Bordetella pertussis hflX (GTPase HflX) [Q7VWL7]

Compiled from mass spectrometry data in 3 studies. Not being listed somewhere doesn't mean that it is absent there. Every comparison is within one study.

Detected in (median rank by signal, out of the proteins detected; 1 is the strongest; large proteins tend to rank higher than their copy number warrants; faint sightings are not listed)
- cultured cells	#1200 of 1900 (2 studies, 840 to 1600)

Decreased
- Bordetella pertussis Tohama I cultured in Steiner-Scholte medium; hfq deletion vs wild type, both in iron-replete medium: quantified only in WT iron-replete (n=4)
- Bordetella pertussis Tohama I cultured in Steiner-Scholte medium; hfq deletion vs wild type, both in iron-depleted medium: 2.2x (n=4)